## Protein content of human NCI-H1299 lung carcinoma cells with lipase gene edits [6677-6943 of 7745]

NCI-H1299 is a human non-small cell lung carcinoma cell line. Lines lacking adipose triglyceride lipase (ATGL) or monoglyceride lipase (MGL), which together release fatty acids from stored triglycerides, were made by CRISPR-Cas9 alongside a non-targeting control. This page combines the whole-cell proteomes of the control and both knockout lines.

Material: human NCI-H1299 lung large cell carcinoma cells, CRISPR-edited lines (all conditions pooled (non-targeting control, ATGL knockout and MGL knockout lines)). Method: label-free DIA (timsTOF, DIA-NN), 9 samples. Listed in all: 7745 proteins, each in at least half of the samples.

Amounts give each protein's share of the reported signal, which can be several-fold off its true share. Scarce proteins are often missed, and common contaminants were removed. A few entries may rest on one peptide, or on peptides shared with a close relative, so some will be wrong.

| rank | symbol | share (ppm) | found in |
| --- | --- | --- | --- |
| 6677 | ERCC5 | 7.2 | 9/9 |
| 6678 | RPP14 | 7.2 | 9/9 |
| 6679 | ARAF | 7.2 | 9/9 |
| 6680 | MOCS3 | 7.2 | 9/9 |
| 6681 | INPP4A | 7.2 | 9/9 |
| 6682 | OCC1 | 7.2 | 9/9 |
| 6683 | TATDN3 | 7.2 | 9/9 |
| 6684 | RBCK1 | 7.1 | 9/9 |
| 6685 | FERMT1 | 7.1 | 9/9 |
| 6686 | NFYA | 7.1 | 9/9 |
| 6687 | SAPCD2 | 7.1 | 9/9 |
| 6688 | GEMIN7 | 7.1 | 9/9 |
| 6689 | DMWD | 7.1 | 9/9 |
| 6690 | SNAPC3 | 7.1 | 9/9 |
| 6691 | FHIP1B | 7.1 | 9/9 |
| 6692 | ZFYVE21 | 7.1 | 6/9 |
| 6693 | MAGI3 | 7.1 | 8/9 |
| 6694 | OGFRL1 | 7.1 | 9/9 |
| 6695 | GPAT4 | 7.1 | 8/9 |
| 6696 | METTL17 | 7.1 | 9/9 |
| 6697 | GAA | 7.1 | 9/9 |
| 6698 | ARL14EP | 7.1 | 9/9 |
| 6699 | TADA1 | 7.1 | 9/9 |
| 6700 | MIIP | 7.1 | 9/9 |
| 6701 | RALGAPA2 | 7.1 | 9/9 |
| 6702 | FBXO42 | 7.1 | 9/9 |
| 6703 | ESRRA | 7.1 | 8/9 |
| 6704 | MEX3D | 7.1 | 8/9 |
| 6705 | R3HCC1L | 7.1 | 9/9 |
| 6706 | NBEAL1 | 7.1 | 9/9 |
| 6707 | PPP2R3C | 7.1 | 6/9 |
| 6708 | ANKRD13A | 7.1 | 9/9 |
| 6709 | AP3S2 | 7.1 | 5/9 |
| 6710 | SPRY2 | 7 | 9/9 |
| 6711 | TRPM4 | 7 | 9/9 |
| 6712 | TMEM200A | 7 | 8/9 |
| 6713 | PROSER2 | 7 | 7/9 |
| 6714 | ALMS1 | 7 | 9/9 |
| 6715 | PCGF3 | 7 | 8/9 |
| 6716 | IL6ST | 7 | 8/9 |
| 6717 | CDS2 | 7 | 9/9 |
| 6718 | FZD2 | 7 | 9/9 |
| 6719 | BNIP3L | 7 | 9/9 |
| 6720 | ALKBH8 | 7 | 9/9 |
| 6721 | JMJD1C | 7 | 9/9 |
| 6722 | POC1A | 7 | 9/9 |
| 6723 | CEP164 | 7 | 9/9 |
| 6724 | PATJ | 7 | 9/9 |
| 6725 | DISP2 | 7 | 9/9 |
| 6726 | PPP1R37 | 7 | 9/9 |
| 6727 | PWWP2A | 7 | 9/9 |
| 6728 | LTO1 | 7 | 9/9 |
| 6729 | BSCL2 | 7 | 7/9 |
| 6730 | TCHH | 7 | 5/9 |
| 6731 | SNAPC1 | 7 | 9/9 |
| 6732 | MAF1 | 7 | 8/9 |
| 6733 | ELF4 | 6.9 | 7/9 |
| 6734 | KPTN | 6.9 | 9/9 |
| 6735 | DIXDC1 | 6.9 | 7/9 |
| 6736 | PHF21A | 6.9 | 9/9 |
| 6737 | PCCA | 6.9 | 9/9 |
| 6738 | ASTE1 | 6.9 | 9/9 |
| 6739 | RAD1 | 6.9 | 9/9 |
| 6740 | RPS6KA5 | 6.9 | 9/9 |
| 6741 | RASSF2 | 6.9 | 7/9 |
| 6742 | CCDC174 | 6.9 | 8/9 |
| 6743 | PJA2 | 6.9 | 9/9 |
| 6744 | SLC35A3 | 6.9 | 6/9 |
| 6745 | SUMO3 | 6.9 | 9/9 |
| 6746 | CMTM3 | 6.9 | 7/9 |
| 6747 | ZNF672 | 6.9 | 9/9 |
| 6748 | SYT1 | 6.9 | 9/9 |
| 6749 | ARID3A | 6.9 | 9/9 |
| 6750 | BCOR | 6.9 | 9/9 |
| 6751 | BTG3 | 6.9 | 8/9 |
| 6752 | KCTD12 | 6.9 | 9/9 |
| 6753 | ANKRD11 | 6.8 | 8/9 |
| 6754 | LDB1 | 6.8 | 7/9 |
| 6755 | LRFN3 | 6.8 | 7/9 |
| 6756 | YIF1A | 6.8 | 9/9 |
| 6757 | FAAP100 | 6.8 | 9/9 |
| 6758 | TNFRSF1A | 6.8 | 9/9 |
| 6759 | POMT2 | 6.8 | 9/9 |
| 6760 | CENATAC | 6.8 | 9/9 |
| 6761 | SMYD4 | 6.8 | 9/9 |
| 6762 | TMUB2 | 6.8 | 9/9 |
| 6763 | SLC2A13 | 6.8 | 7/9 |
| 6764 | SCAI | 6.8 | 9/9 |
| 6765 | TOR2A | 6.8 | 9/9 |
| 6766 | HACE1 | 6.8 | 9/9 |
| 6767 | DDI1 | 6.8 | 6/9 |
| 6768 | G6PC3 | 6.8 | 8/9 |
| 6769 | FAM204A | 6.8 | 9/9 |
| 6770 | TFPT | 6.8 | 9/9 |
| 6771 | COQ9 | 6.8 | 9/9 |
| 6772 | MARCHF7 | 6.8 | 9/9 |
| 6773 | VEZF1 | 6.8 | 9/9 |
| 6774 | TEP1 | 6.8 | 9/9 |
| 6775 | KIF18A | 6.8 | 9/9 |
| 6776 | SGO1 | 6.8 | 9/9 |
| 6777 | PIK3CD | 6.8 | 9/9 |
| 6778 | ITGB3BP | 6.8 | 9/9 |
| 6779 | CEP89 | 6.8 | 9/9 |
| 6780 | L3MBTL2 | 6.7 | 9/9 |
| 6781 | NUDT7 | 6.7 | 9/9 |
| 6782 | RIC1 | 6.7 | 9/9 |
| 6783 | JPH1 | 6.7 | 5/9 |
| 6784 | NEU3 | 6.7 | 9/9 |
| 6785 | CRLS1 | 6.7 | 9/9 |
| 6786 | SHB | 6.7 | 9/9 |
| 6787 | PLCG2 | 6.7 | 9/9 |
| 6788 | FDX2 | 6.7 | 8/9 |
| 6789 | AKIRIN1 | 6.7 | 8/9 |
| 6790 | RNF146 | 6.7 | 9/9 |
| 6791 | GRAMD1B | 6.7 | 8/9 |
| 6792 | RNF11 | 6.7 | 7/9 |
| 6793 | RHOB | 6.7 | 9/9 |
| 6794 | BICD1 | 6.7 | 8/9 |
| 6795 | IGF2 | 6.7 | 9/9 |
| 6796 | PIGH | 6.7 | 8/9 |
| 6797 | CARD10 | 6.7 | 8/9 |
| 6798 | DGKH | 6.7 | 9/9 |
| 6799 | NBR1 | 6.7 | 9/9 |
| 6800 | EEPD1 | 6.7 | 8/9 |
| 6801 | GPCPD1 | 6.7 | 9/9 |
| 6802 | SCD5 | 6.7 | 9/9 |
| 6803 | UBE2E3 | 6.7 | 9/9 |
| 6804 | CEP128 | 6.7 | 8/9 |
| 6805 | CMTM6 | 6.7 | 9/9 |
| 6806 | SIMC1 | 6.6 | 8/9 |
| 6807 | MRPL52 | 6.6 | 9/9 |
| 6808 | HDDC3 | 6.6 | 9/9 |
| 6809 | MEF2A | 6.6 | 7/9 |
| 6810 | PDCD7 | 6.6 | 8/9 |
| 6811 | PIK3R2 | 6.6 | 9/9 |
| 6812 | SLC5A3 | 6.6 | 7/9 |
| 6813 | ULBP3 | 6.6 | 9/9 |
| 6814 | HACD2 | 6.6 | 7/9 |
| 6815 | MTF1 | 6.6 | 9/9 |
| 6816 | BRMS1L | 6.6 | 9/9 |
| 6817 | SLC19A1 | 6.6 | 9/9 |
| 6818 | PKNOX1 | 6.6 | 9/9 |
| 6819 | SIX5 | 6.6 | 8/9 |
| 6820 | JMY | 6.6 | 8/9 |
| 6821 | MKRN1 | 6.6 | 9/9 |
| 6822 | TPST1 | 6.6 | 9/9 |
| 6823 | PAAT | 6.6 | 9/9 |
| 6824 | NHLRC3 | 6.6 | 9/9 |
| 6825 | PRADC1 | 6.6 | 9/9 |
| 6826 | PEAK1 | 6.6 | 8/9 |
| 6827 | HMGCR | 6.6 | 9/9 |
| 6828 | ABRAXAS1 | 6.5 | 6/9 |
| 6829 | CEP170B | 6.5 | 9/9 |
| 6830 | EPN3 | 6.5 | 9/9 |
| 6831 | ASAP3 | 6.5 | 7/9 |
| 6832 | GLB1L2 | 6.5 | 9/9 |
| 6833 | FERRY3 | 6.5 | 9/9 |
| 6834 | LETMD1 | 6.5 | 9/9 |
| 6835 | PLEKHA2 | 6.5 | 9/9 |
| 6836 | MRTFB | 6.5 | 9/9 |
| 6837 | TCF3 | 6.5 | 9/9 |
| 6838 | TMEM222 | 6.5 | 9/9 |
| 6839 | SUPT20H | 6.5 | 9/9 |
| 6840 | PIAS4 | 6.5 | 9/9 |
| 6841 | WNK2 | 6.5 | 8/9 |
| 6842 | ZYG11A | 6.5 | 8/9 |
| 6843 | CHSY1 | 6.5 | 9/9 |
| 6844 | GLRX2 | 6.5 | 9/9 |
| 6845 | NAV1 | 6.5 | 9/9 |
| 6846 | SENP7 | 6.5 | 8/9 |
| 6847 | CBX4 | 6.4 | 9/9 |
| 6848 | MAP2K5 | 6.4 | 9/9 |
| 6849 | GLMP | 6.4 | 9/9 |
| 6850 | DNAJC14 | 6.4 | 9/9 |
| 6851 | STRIP2 | 6.4 | 6/9 |
| 6852 | LRRCC1 | 6.4 | 9/9 |
| 6853 | CCNG1 | 6.4 | 7/9 |
| 6854 | SH3BP5L | 6.4 | 9/9 |
| 6855 | LIMD2 | 6.4 | 9/9 |
| 6856 | AKT3 | 6.4 | 9/9 |
| 6857 | UBN1 | 6.4 | 9/9 |
| 6858 | CCNT2 | 6.4 | 9/9 |
| 6859 | GCHFR | 6.4 | 9/9 |
| 6860 | TAF1A | 6.4 | 9/9 |
| 6861 | MUS81 | 6.4 | 9/9 |
| 6862 | ARHGAP21 | 6.4 | 9/9 |
| 6863 | ARHGAP11A | 6.4 | 9/9 |
| 6864 | IFT57 | 6.4 | 8/9 |
| 6865 | IRS1 | 6.4 | 9/9 |
| 6866 | CNRIP1 | 6.4 | 9/9 |
| 6867 | PEX7 | 6.4 | 9/9 |
| 6868 | HECA | 6.4 | 8/9 |
| 6869 | ZNF592 | 6.4 | 9/9 |
| 6870 | MPC1 | 6.4 | 7/9 |
| 6871 | NFIA | 6.4 | 7/9 |
| 6872 | FARP1 | 6.3 | 9/9 |
| 6873 | MED13L | 6.3 | 9/9 |
| 6874 | NOMO2 | 6.3 | 9/9 |
| 6875 | TRIM7 | 6.3 | 8/9 |
| 6876 | FARP2 | 6.3 | 9/9 |
| 6877 | SMPD1 | 6.3 | 9/9 |
| 6878 | PRIMPOL | 6.3 | 9/9 |
| 6879 | USP25 | 6.3 | 8/9 |
| 6880 | PBX3 | 6.3 | 9/9 |
| 6881 | DNAJC24 | 6.3 | 6/9 |
| 6882 | FLVCR1 | 6.3 | 9/9 |
| 6883 | MUL1 | 6.3 | 9/9 |
| 6884 | OTUB2 | 6.3 | 9/9 |
| 6885 | ARRB1 | 6.3 | 9/9 |
| 6886 | ZNF462 | 6.3 | 9/9 |
| 6887 | APC | 6.3 | 9/9 |
| 6888 | PRELID3B | 6.3 | 9/9 |
| 6889 | WDFY3 | 6.3 | 9/9 |
| 6890 | SLC9A1 | 6.3 | 9/9 |
| 6891 | TTC8 | 6.3 | 8/9 |
| 6892 | ZNF516 | 6.2 | 6/9 |
| 6893 | ARNT | 6.2 | 9/9 |
| 6894 | AMMECR1 | 6.2 | 9/9 |
| 6895 | MAML1 | 6.2 | 9/9 |
| 6896 | STK11 | 6.2 | 9/9 |
| 6897 | NRGN | 6.2 | 7/9 |
| 6898 | SESTD1 | 6.2 | 9/9 |
| 6899 | PRR14L | 6.2 | 7/9 |
| 6900 | SPINDOC | 6.2 | 9/9 |
| 6901 | RUFY3 | 6.2 | 8/9 |
| 6902 | TBL1X | 6.2 | 7/9 |
| 6903 | ZDHHC7 | 6.2 | 9/9 |
| 6904 | PLSCR3 | 6.2 | 7/9 |
| 6905 | MAP4K2 | 6.2 | 8/9 |
| 6906 | MGRN1 | 6.2 | 8/9 |
| 6907 | BRPF1 | 6.2 | 7/9 |
| 6908 | LCOR | 6.2 | 9/9 |
| 6909 | FKBP7 | 6.1 | 9/9 |
| 6910 | MYBL2 | 6.1 | 8/9 |
| 6911 | APH1A | 6.1 | 6/9 |
| 6912 | ANKRD13C | 6.1 | 9/9 |
| 6913 | TRAPPC6A | 6.1 | 8/9 |
| 6914 | MCEE | 6.1 | 9/9 |
| 6915 | SEMA3A | 6.1 | 6/9 |
| 6916 | DOT1L | 6.1 | 9/9 |
| 6917 | PIAS3 | 6.1 | 9/9 |
| 6918 | GPATCH2L | 6.1 | 7/9 |
| 6919 | PLCD3 | 6.1 | 9/9 |
| 6920 | LRIF1 | 6.1 | 9/9 |
| 6921 | RBPMS2 | 6.1 | 9/9 |
| 6922 | SLC25A28 | 6.1 | 9/9 |
| 6923 | FAM50B | 6.1 | 9/9 |
| 6924 | RASA2 | 6.1 | 9/9 |
| 6925 | CAB39L | 6.1 | 8/9 |
| 6926 | RASAL2 | 6.1 | 9/9 |
| 6927 | ARHGAP23 | 6.1 | 9/9 |
| 6928 | PARP16 | 6.1 | 9/9 |
| 6929 | NLRX1 | 6.1 | 8/9 |
| 6930 | RNF130 | 6.1 | 7/9 |
| 6931 | GPBP1 | 6.1 | 9/9 |
| 6932 | ELF1 | 6 | 9/9 |
| 6933 | PHC1 | 6 | 9/9 |
| 6934 | DEPDC1 | 6 | 9/9 |
| 6935 | YOD1 | 6 | 9/9 |
| 6936 | B9D2 | 6 | 9/9 |
| 6937 | DEPDC7 | 6 | 9/9 |
| 6938 | GMEB1 | 6 | 9/9 |
| 6939 | CCDC106 | 6 | 7/9 |
| 6940 | GINM1 | 6 | 9/9 |
| 6941 | ACTN2 | 6 | 7/9 |
| 6942 | SINHCAF | 6 | 9/9 |
| 6943 | FOXO3B | 6 | 9/9 |